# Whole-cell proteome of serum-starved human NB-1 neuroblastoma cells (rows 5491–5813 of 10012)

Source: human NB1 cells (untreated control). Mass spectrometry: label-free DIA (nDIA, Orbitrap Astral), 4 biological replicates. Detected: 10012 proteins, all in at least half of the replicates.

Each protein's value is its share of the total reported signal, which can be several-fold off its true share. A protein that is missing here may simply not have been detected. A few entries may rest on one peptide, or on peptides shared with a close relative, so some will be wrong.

PHKA1 (Phosphorylase b kinase regulatory subunit alpha, skeletal muscle isoform): 15 ppm; MTARC1 (Mitochondrial amidoxime-reducing component 1): 15 ppm; ELP5 (Elongator complex protein 5): 15 ppm; NAP1L5 (Nucleosome assembly protein 1-like 5): 15 ppm; DEGS1 (Sphingolipid delta(4)-desaturase DES1): 15 ppm; CCDC117 (Coiled-coil domain-containing protein 117): 15 ppm; SLC38A2 (Sodium-coupled neutral amino acid symporter 2): 15 ppm; RPP14 (Ribonuclease P protein subunit p14): 15 ppm; PHACTR4 (Phosphatase and actin regulator 4): 15 ppm; TRMT61B (tRNA (adenine(58)-N(1))-methyltransferase, mitochondrial): 15 ppm; ZNF219 (Zinc finger protein 219): 15 ppm; SLC39A6 (Zinc transporter ZIP6): 15 ppm; PIGO (GPI ethanolamine phosphate transferase 3, catalytic subunit): 15 ppm; ZNF384 (Zinc finger protein 384): 15 ppm.
POMGNT1 (Protein O-linked-mannose beta-1,2-N-acetylglucosaminyltransferase 1): 15 ppm; METTL9 (Protein-L-histidine N-pros-methyltransferase): 15 ppm; RSL24D1 (Probable ribosome biogenesis protein RLP24): 15 ppm; PRNP (Major prion protein): 15 ppm; MINDY1 (Ubiquitin carboxyl-terminal hydrolase MINDY-1): 15 ppm; CHURC1 (Protein Churchill): 15 ppm; WEE1 (Wee1-like protein kinase): 15 ppm; TACC1 (Transforming acidic coiled-coil-containing protein 1): 15 ppm; MECR (Enoyl-[acyl-carrier-protein] reductase, mitochondrial): 15 ppm; CHPF2 (Chondroitin sulfate glucuronyltransferase): 15 ppm; SLC5A3 (Sodium/myo-inositol cotransporter): 15 ppm; CHD2 (Chromodomain-helicase-DNA-binding protein 2): 15 ppm; SDE2 (Splicing regulator SDE2): 15 ppm; DUS1L (tRNA-dihydrouridine(16/17) synthase [NAD(P)(+)]-like): 15 ppm.
MTERF3 (Transcription termination factor 3, mitochondrial): 15 ppm; HMMR (Hyaluronan mediated motility receptor): 15 ppm; CCDC174 (Coiled-coil domain-containing protein 174): 15 ppm; GTPBP8 (GTP-binding protein 8): 15 ppm; TMEM38B (Trimeric intracellular cation channel type B): 15 ppm; ZC3H8 (Zinc finger CCCH domain-containing protein 8): 15 ppm; RANGRF (Ran guanine nucleotide release factor): 14 ppm; LRRC14 (Leucine-rich repeat-containing protein 14): 14 ppm; RICTOR (Rapamycin-insensitive companion of mTOR): 14 ppm; PEX6 (Peroxisomal ATPase PEX6): 14 ppm; TMEM104 (Transmembrane protein 104): 14 ppm; CCDC85C (Coiled-coil domain-containing protein 85C): 14 ppm; GOLGA1 (Golgin subfamily A member 1): 14 ppm; CAMKK2 (Calcium/calmodulin-dependent protein kinase kinase 2): 14 ppm.
KATNAL1 (Katanin p60 ATPase-containing subunit A-like 1): 14 ppm; EXOG (Nuclease EXOG, mitochondrial): 14 ppm; GALT (Galactose-1-phosphate uridylyltransferase): 14 ppm; PRKCI (Protein kinase C iota type): 14 ppm; CASP2 (Caspase-2): 14 ppm; STN1 (CST complex subunit STN1): 14 ppm; GCC2 (GRIP and coiled-coil domain-containing protein 2): 14 ppm; HMOX1 (Heme oxygenase 1): 14 ppm; VPS41 (Vacuolar protein sorting-associated protein 41 homolog): 14 ppm; DCAF6 (DDB1- and CUL4-associated factor 6): 14 ppm; TOMM7 (Mitochondrial import receptor subunit TOM7 homolog): 14 ppm; UTP23 (rRNA-processing protein UTP23 homolog): 14 ppm; VPS8 (Vacuolar protein sorting-associated protein 8 homolog): 14 ppm; CCNT1 (Cyclin-T1): 14 ppm.
ERVK3-1 (Endogenous retrovirus group K3 member 1): 14 ppm; PLA2G15 (Lysosomal phospholipase A and acyltransferase): 14 ppm; ZNF148 (Zinc finger protein 148): 14 ppm; C11orf96 (Uncharacterized protein C11orf96): 14 ppm; ZYG11B (Protein zyg-11 homolog B): 14 ppm; C1orf122 (Uncharacterized protein C1orf122): 14 ppm; HSP90AB4P (Putative heat shock protein HSP 90-beta 4): 14 ppm; C19orf25 (UPF0449 protein C19orf25): 14 ppm; GMEB2 (Glucocorticoid modulatory element-binding protein 2): 14 ppm; RPUSD3 (Mitochondrial mRNA pseudouridine synthase RPUSD3): 14 ppm; TENM2 (Teneurin-2): 14 ppm; MAZ (Myc-associated zinc finger protein): 14 ppm; DIRAS1 (GTP-binding protein Di-Ras1): 14 ppm; BBX (HMG box transcription factor BBX): 14 ppm.
FCHO2 (F-BAR domain only protein 2): 14 ppm; KTI12 (Protein KTI12 homolog): 14 ppm; NSUN6 (tRNA (cytosine(72)-C(5))-methyltransferase NSUN6): 14 ppm; SORBS3 (Vinexin): 14 ppm; CARS2 (Probable cysteine--tRNA ligase, mitochondrial): 14 ppm; MINDY3 (Ubiquitin carboxyl-terminal hydrolase MINDY-3): 14 ppm; CHCHD4 (Mitochondrial intermembrane space import and assembly protein 40): 14 ppm; EYA3 (Protein phosphatase EYA3): 14 ppm; PRKCD (Protein kinase C delta type): 14 ppm; HAUS1 (HAUS augmin-like complex subunit 1): 14 ppm; SS18 (Protein SSXT): 14 ppm; KDM6A (Lysine-specific demethylase 6A): 14 ppm; SELENOT (Thioredoxin reductase-like selenoprotein T): 14 ppm; ST8SIA3 (Alpha-N-acetylneuraminate alpha-2,8-sialyltransferase ST8SIA3): 14 ppm.
TUSC3 (Dolichyl-diphosphooligosaccharide--protein glycosyltransferase subunit TUSC3): 14 ppm; PBX2 (Pre-B-cell leukemia transcription factor 2): 14 ppm; CLCN3 (H(+)/Cl(-) exchange transporter 3): 14 ppm; CNOT4 (CCR4-NOT transcription complex subunit 4): 14 ppm; CEP290 (Centrosomal protein of 290 kDa): 14 ppm; RC3H1 (Roquin-1): 14 ppm; GGT7 (Glutathione hydrolase 7): 14 ppm; SNTG1 (Gamma-1-syntrophin): 14 ppm; POLR2M (DNA-directed RNA polymerase II subunit GRINL1A): 14 ppm; ZCCHC9 (Zinc finger CCHC domain-containing protein 9): 14 ppm; DAAM1 (Disheveled-associated activator of morphogenesis 1): 14 ppm; PSMB10 (Proteasome subunit beta type-10): 14 ppm; FBXL12 (F-box/LRR-repeat protein 12): 14 ppm; ZNF292 (Zinc finger protein 292): 14 ppm.
EFNB1 (Ephrin-B1): 14 ppm; LGMN (Legumain): 14 ppm; PDPK1 (3-phosphoinositide-dependent protein kinase 1): 14 ppm; SMG6 (Telomerase-binding protein EST1A): 14 ppm; MAD2L1BP (MAD2L1-binding protein): 14 ppm; SIPA1L1 (Signal-induced proliferation-associated 1-like protein 1): 14 ppm; SLC7A14 (Solute carrier family 7 member 14): 14 ppm; STUM (Protein stum homolog): 14 ppm; HPS5 (BLOC-2 complex member HPS5): 14 ppm; FBXO25 (F-box only protein 25): 14 ppm; FUCA2 (Plasma alpha-L-fucosidase): 14 ppm; PARS2 (Probable proline--tRNA ligase, mitochondrial): 14 ppm; PAG1 (Phosphoprotein associated with glycosphingolipid-enriched microdomains 1): 14 ppm; CCM2 (Cerebral cavernous malformations 2 protein): 14 ppm.
TTN (Titin): 14 ppm; ADAP2 (Arf-GAP with dual PH domain-containing protein 2): 14 ppm; ATCAY (Caytaxin): 14 ppm; LRRC1 (Leucine-rich repeat-containing protein 1): 14 ppm; KRT23 (Keratin, type I cytoskeletal 23): 14 ppm; DCAF11 (DDB1- and CUL4-associated factor 11): 14 ppm; MMP2 (72 kDa type IV collagenase): 14 ppm; OVCA2 (Esterase OVCA2): 14 ppm; CCNL1 (Cyclin-L1): 14 ppm; UEVLD (Ubiquitin-conjugating enzyme E2 variant 3): 14 ppm; DPP8 (Dipeptidyl peptidase 8): 14 ppm; TNFRSF10B (Tumor necrosis factor receptor superfamily member 10B): 14 ppm; SLBP (Histone RNA hairpin-binding protein): 14 ppm; MIDEAS (Mitotic deacetylase-associated SANT domain protein): 14 ppm.
ISCU (Iron-sulfur cluster assembly enzyme ISCU): 14 ppm; PTPRS (Receptor-type tyrosine-protein phosphatase S): 14 ppm; TMEM168 (Transmembrane protein 168): 14 ppm; B4GALNT1 (Beta-1,4 N-acetylgalactosaminyltransferase 1): 14 ppm; NEO1 (Neogenin): 14 ppm; LRRC8D (Volume-regulated anion channel subunit LRRC8D): 14 ppm; INSR (Insulin receptor): 14 ppm; HDAC7 (Histone deacetylase 7): 14 ppm; RGL2 (Ral guanine nucleotide dissociation stimulator-like 2): 14 ppm; TADA3 (Transcriptional adapter 3): 14 ppm; MYT1L (Myelin transcription factor 1-like protein): 14 ppm; SIK3 (Serine/threonine-protein kinase SIK3): 14 ppm; PPP1R3D (Protein phosphatase 1 regulatory subunit 3D): 14 ppm; NHEJ1 (Non-homologous end-joining factor 1): 14 ppm.
BRWD1 (Bromodomain and WD repeat-containing protein 1): 14 ppm; TANC2 (Protein TANC2): 14 ppm; SVIP (Small VCP/p97-interacting protein): 14 ppm; PGS1 (CDP-diacylglycerol--glycerol-3-phosphate 3-phosphatidyltransferase, mitochondrial): 14 ppm; SORL1 (Sortilin-related receptor): 14 ppm; ASMTL (Probable bifunctional dTTP/UTP pyrophosphatase/methyltransferase protein): 14 ppm; GSTCD (Glutathione S-transferase C-terminal domain-containing protein): 14 ppm; ACD (Adrenocortical dysplasia protein homolog): 14 ppm; BCORL1 (BCL-6 corepressor-like protein 1): 14 ppm; NSMCE1 (Non-structural maintenance of chromosomes element 1 homolog): 14 ppm; ALDH6A1 (Methylmalonate-semialdehyde/malonate-semialdehyde dehydrogenase [acylating], mitochondrial): 14 ppm; MRFAP1 (MORF4 family-associated protein 1): 14 ppm; HOMER1 (Homer protein homolog 1): 14 ppm; DNAJC1 (DnaJ homolog subfamily C member 1): 14 ppm.
SRXN1 (Sulfiredoxin-1): 14 ppm; SYF2 (Pre-mRNA-splicing factor SYF2): 14 ppm; COQ3 (Ubiquinone biosynthesis O-methyltransferase, mitochondrial): 14 ppm; TMUB1 (Transmembrane and ubiquitin-like domain-containing protein 1): 14 ppm; MARCHF6 (E3 ubiquitin-protein ligase MARCHF6): 14 ppm; CCDC127 (Coiled-coil domain-containing protein 127): 14 ppm; CHTF8 (Chromosome transmission fidelity protein 8 homolog): 14 ppm; SLC37A4 (Glucose-6-phosphate exchanger SLC37A4): 14 ppm; CCDC137 (Coiled-coil domain-containing protein 137): 14 ppm; ZBTB7A (Zinc finger and BTB domain-containing protein 7A): 14 ppm; RRN3 (RNA polymerase I-specific transcription initiation factor RRN3): 14 ppm; MED22 (Mediator of RNA polymerase II transcription subunit 22): 14 ppm; SLC39A3 (Zinc transporter ZIP3): 14 ppm; B3GLCT (Beta-1,3-glucosyltransferase): 14 ppm.
BEND3 (BEN domain-containing protein 3): 14 ppm; ELOVL1 (Very long chain fatty acid elongase 1): 14 ppm; LIAT1 (Protein LIAT1): 14 ppm; AUH (Methylglutaconyl-CoA hydratase, mitochondrial): 14 ppm; LRR1 (Leucine-rich repeat protein 1): 14 ppm; COMMD6 (COMM domain-containing protein 6): 14 ppm; ZNF462 (Zinc finger protein 462): 14 ppm; HACL1 (2-hydroxyacyl-CoA lyase 1): 14 ppm; CRADD (Death domain-containing protein CRADD): 14 ppm; CABLES1 (CDK5 and ABL1 enzyme substrate 1): 14 ppm; STIM2 (Stromal interaction molecule 2): 14 ppm; ZNF593 (Zinc finger protein 593): 14 ppm; STK11IP (Serine/threonine-protein kinase 11-interacting protein): 14 ppm; STX1A (Syntaxin-1A): 14 ppm.
ACBD7 (Acyl-CoA-binding domain-containing protein 7): 14 ppm; PLEKHG4 (Puratrophin-1): 14 ppm; UQCC6 (Ubiquinol-cytochrome c reductase complex assembly factor 6): 14 ppm; CTU2 (Cytoplasmic tRNA 2-thiolation protein 2): 14 ppm; AP4B1 (AP-4 complex subunit beta-1): 14 ppm; FMNL3 (Formin-like protein 3): 14 ppm; C3orf38 (Uncharacterized protein C3orf38): 14 ppm; NOM1 (Nucleolar MIF4G domain-containing protein 1): 14 ppm; ATF2 (Cyclic AMP-dependent transcription factor ATF-2): 14 ppm; RAPGEF2 (Rap guanine nucleotide exchange factor 2): 14 ppm; SMG9 (Nonsense-mediated mRNA decay factor SMG9): 14 ppm; TCEAL3 (Transcription elongation factor A protein-like 3): 14 ppm; MPHOSPH6 (M-phase phosphoprotein 6): 14 ppm; FBXO4 (F-box only protein 4): 14 ppm.
UGGT2 (UDP-glucose:glycoprotein glucosyltransferase 2): 14 ppm; ARLN (Sarcoplasmic/endoplasmic reticulum calcium ATPase regulator ARLN): 14 ppm; BOLA3 (BolA-like protein 3): 14 ppm; MED31 (Mediator of RNA polymerase II transcription subunit 31): 14 ppm; XYLB (Xylulose kinase): 14 ppm; NRBF2 (Nuclear receptor-binding factor 2): 14 ppm; CENPH (Centromere protein H): 14 ppm; ALOX12B (Arachidonate 12-lipoxygenase, 12R-type): 14 ppm; STK32C (Serine/threonine-protein kinase 32C): 14 ppm; DIS3L (DIS3-like exonuclease 1): 14 ppm; DSTYK (Dual serine/threonine and tyrosine protein kinase): 13 ppm; RSBN1L (Lysine-specific demethylase RSBN1L): 13 ppm; NAA16 (N-alpha-acetyltransferase 16, NatA auxiliary subunit): 13 ppm; TNRC6B (Trinucleotide repeat-containing gene 6B protein): 13 ppm.
TATDN3 (Deoxyribonuclease TATDN3): 13 ppm; CABIN1 (Calcineurin-binding protein cabin-1): 13 ppm; RASA2 (Ras GTPase-activating protein 2): 13 ppm; SMAD4 (Mothers against decapentaplegic homolog 4): 13 ppm; EMILIN1 (EMILIN-1): 13 ppm; TARBP2 (RISC-loading complex subunit TARBP2): 13 ppm; DGKD (Diacylglycerol kinase delta): 13 ppm; CD200 (OX-2 membrane glycoprotein): 13 ppm; VGLL4 (Transcription cofactor vestigial-like protein 4): 13 ppm; SNX11 (Sorting nexin-11): 13 ppm; METTL15 (12S rRNA N(4)-cytidine methyltransferase METTL15): 13 ppm; DPYD (Dihydropyrimidine dehydrogenase [NADP(+)]): 13 ppm; EYA4 (Protein phosphatase EYA4): 13 ppm; FRMD4B (FERM domain-containing protein 4B): 13 ppm.
FGD4 (FYVE, RhoGEF and PH domain-containing protein 4): 13 ppm; KDM5C (Lysine-specific demethylase 5C): 13 ppm; METTL14 (N(6)-adenosine-methyltransferase non-catalytic subunit METTL14): 13 ppm; MGRN1 (E3 ubiquitin-protein ligase MGRN1): 13 ppm; STING1 (Stimulator of interferon genes protein): 13 ppm; MND1 (Meiotic nuclear division protein 1 homolog): 13 ppm; CBLB (E3 ubiquitin-protein ligase CBL-B): 13 ppm; TLCD3B (Ceramide synthase): 13 ppm; FAM174A (Membrane protein FAM174A): 13 ppm; ITSN2 (Intersectin-2): 13 ppm; NUDT8 (Mitochondrial coenzyme A diphosphatase NUDT8): 13 ppm; POGK (Pogo transposable element with KRAB domain): 13 ppm; BLOC1S3 (Biogenesis of lysosome-related organelles complex 1 subunit 3): 13 ppm; SGSM2 (Small G protein signaling modulator 2): 13 ppm.
RFLNB (Refilin-B): 13 ppm; TANGO6 (Transport and Golgi organization protein 6 homolog): 13 ppm; GAREM1 (GRB2-associated and regulator of MAPK protein 1): 13 ppm; POLB (DNA polymerase beta): 13 ppm; STAT5B (Signal transducer and activator of transcription 5B): 13 ppm; CDK5RAP1 (Mitochondrial tRNA methylthiotransferase CDK5RAP1): 13 ppm; TBC1D20 (TBC1 domain family member 20): 13 ppm; MAN1A2 (Mannosyl-oligosaccharide 1,2-alpha-mannosidase IB): 13 ppm; SLC35E1 (Solute carrier family 35 member E1): 13 ppm; TRABD (TraB domain-containing protein): 13 ppm; DPH2 (2-(3-amino-3-carboxypropyl)histidine synthase subunit 2): 13 ppm; CHPF (Chondroitin sulfate synthase 2): 13 ppm; SV2C (Synaptic vesicle glycoprotein 2C): 13 ppm; TLE5 (TLE family member 5): 13 ppm.
TRIM11 (E3 ubiquitin-protein ligase TRIM11): 13 ppm; P4HA2 (Prolyl 4-hydroxylase subunit alpha-2): 13 ppm; DOCK10 (Dedicator of cytokinesis protein 10): 13 ppm; C1D (Nuclear nucleic acid-binding protein C1D): 13 ppm; CEP41 (Centrosomal protein of 41 kDa): 13 ppm; PARP4 (Protein mono-ADP-ribosyltransferase PARP4): 13 ppm; AMBRA1 (Activating molecule in BECN1-regulated autophagy protein 1): 13 ppm; CHCHD7 (Coiled-coil-helix-coiled-coil-helix domain-containing protein 7): 13 ppm; MRPS21 (Small ribosomal subunit protein bS21m): 13 ppm; TP53INP2 (Tumor protein p53-inducible nuclear protein 2): 13 ppm; NARF (Nuclear prelamin A recognition factor): 13 ppm; PHF21A (PHD finger protein 21A): 13 ppm; CC2D1B (Coiled-coil and C2 domain-containing protein 1B): 13 ppm; GRAMD4 (GRAM domain-containing protein 4): 13 ppm.
TMEM63A (Mechanosensitive cation channel TMEM63A): 13 ppm; KIN (DNA/RNA-binding protein KIN17): 13 ppm; WDR35 (WD repeat-containing protein 35): 13 ppm; PGD (6-phosphogluconate dehydrogenase, decarboxylating): 13 ppm; NKIRAS1 (NF-kappa-B inhibitor-interacting Ras-like protein 1): 13 ppm; ATAD3B (ATPase family AAA domain-containing protein 3B): 13 ppm; KLHL22 (Kelch-like protein 22): 13 ppm; ABTB3 (Ankyrin repeat- and BTB/POZ domain-containing protein 3): 13 ppm; ELL (RNA polymerase II elongation factor ELL): 13 ppm; NEMP1 (Nuclear envelope integral membrane protein 1): 13 ppm; TOPBP1 (DNA topoisomerase 2-binding protein 1): 13 ppm; C19orf53 (Leydig cell tumor 10 kDa protein homolog): 13 ppm; PLSCR1 (Phospholipid scramblase 1): 13 ppm; AP4M1 (AP-4 complex subunit mu-1): 13 ppm.
MCRS1 (Microspherule protein 1): 13 ppm; ADAM9 (Disintegrin and metalloproteinase domain-containing protein 9): 13 ppm; ALS2CL (ALS2 C-terminal-like protein): 13 ppm, detected in 3 of 4; FAM98C (Protein FAM98C): 13 ppm; MOB1A (MOB kinase activator 1A): 13 ppm; ALMS1 (Centrosome-associated protein ALMS1): 13 ppm; VMA12 (Vacuolar ATPase assembly protein VMA12): 13 ppm; IRF2 (Interferon regulatory factor 2): 13 ppm; AGRN (Agrin): 13 ppm; TBCK (TBC domain-containing protein kinase-like protein): 13 ppm; PNPLA7 (Patatin-like phospholipase domain-containing protein 7): 13 ppm; SKA3 (Spindle and kinetochore-associated protein 3): 13 ppm; EIF1AX (Eukaryotic translation initiation factor 1A, X-chromosomal): 13 ppm; OPHN1 (Oligophrenin-1): 13 ppm.
ARL5A (ADP-ribosylation factor-like protein 5A): 13 ppm; OXNAD1 (Oxidoreductase NAD-binding domain-containing protein 1): 13 ppm; ANKRD50 (Ankyrin repeat domain-containing protein 50): 13 ppm; TBC1D10A (TBC1 domain family member 10A): 13 ppm; SPTY2D1 (Protein SPT2 homolog): 13 ppm; KIAA0930 (Uncharacterized protein KIAA0930): 13 ppm; KANSL1 (KAT8 regulatory NSL complex subunit 1): 13 ppm; ZMIZ1 (Zinc finger MIZ domain-containing protein 1): 13 ppm; DESI1 (Desumoylating isopeptidase 1): 13 ppm; MTX3 (Metaxin-3): 13 ppm; DDA1 (DET1- and DDB1-associated protein 1): 13 ppm; ROBO1 (Roundabout homolog 1): 13 ppm; TRAPPC10 (Trafficking protein particle complex subunit 10): 13 ppm; GNG12 (Guanine nucleotide-binding protein G(I)/G(S)/G(O) subunit gamma-12): 13 ppm.
ZNF512B (Zinc finger protein 512B): 13 ppm; SP3 (Transcription factor Sp3): 13 ppm; RNASET2 (Ribonuclease T2): 13 ppm; IGFBP2 (Insulin-like growth factor-binding protein 2): 13 ppm; MAPK8 (Mitogen-activated protein kinase 8): 13 ppm; SLC10A4 (Sodium/bile acid cotransporter 4): 13 ppm; PLPP6 (Polyisoprenoid diphosphate/phosphate phosphohydrolase PLPP6): 13 ppm; DTX3L (E3 ubiquitin-protein ligase DTX3L): 13 ppm; RPS6KA1 (Ribosomal protein S6 kinase alpha-1): 13 ppm; FBXO38 (F-box only protein 38): 13 ppm; SLC7A6 (Y+L amino acid transporter 2): 13 ppm; APH1A (Gamma-secretase subunit APH-1A): 13 ppm; MZT2A (Mitotic-spindle organizing protein 2A): 13 ppm; ARMH3 (Armadillo-like helical domain-containing protein 3): 13 ppm.
MRTFA (Myocardin-related transcription factor A): 13 ppm.